CCDC47, coiled-coil domain containing 47, Sus scrofa

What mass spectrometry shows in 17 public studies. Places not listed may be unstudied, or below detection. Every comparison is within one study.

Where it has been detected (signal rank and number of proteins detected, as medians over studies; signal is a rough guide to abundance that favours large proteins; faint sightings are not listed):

* anterior pituitary cells  no. 390 of 6400 (1 study)
* pancreas  no. 950 of 6500 (2 studies, 710 to 1200)
* granulosa cells  no. 830 of 3700 (2 studies, 760 to 900)
* ileum  no. 1000 of 3300 (1 study)
* breast  no. 860 of 2200 (1 study)
* pancreatic ductal organoids  no. 1700 of 8300 (1 study)
* IPEC-J2 cells (Sus scrofa with Salmonella enterica)  no. 870 of 2100 (1 study)
* liver  no. 1400 of 3700 (2 studies, 1200 to 1700)
* distal colon  no. 1400 of 3200 (1 study)
* endometrium  no. 1800 of 5100 (1 study)
* proximal colon  no. 1500 of 3500 (1 study)
* cecum  no. 1600 of 3500 (1 study)
* IPEC-J2 cells  no. 1200 of 2000 (1 study)
* kidney  no. 1600 of 3300 (1 study)
* stomach fundus  no. 1500 of 2400 (1 study)
* lung  no. 2500 of 6100 (1 study)
* duodenum  no. 2200 of 3500 (1 study)
* lung  no. 2500 of 4600 (1 study)
* left atrium  no. 2800 of 5200 (1 study)
* left ventricle  no. 2800 of 5000 (1 study)
* right atrium  no. 2900 of 5200 (1 study)
* longissimus dorsi muscle  no. 2900 of 5100 (1 study)
* right ventricle  no. 3000 of 5000 (1 study)

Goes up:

* 6 months vs 0 months old, large-body Lijiang pigs, in longissimus dorsi muscle of large-body Lijiang pigs: 1.6× (n=3)
* 6 months vs 0 months old, small-body Lijiang pigs, in longissimus dorsi muscle of small-body Lijiang pigs: 1.6× (n=3)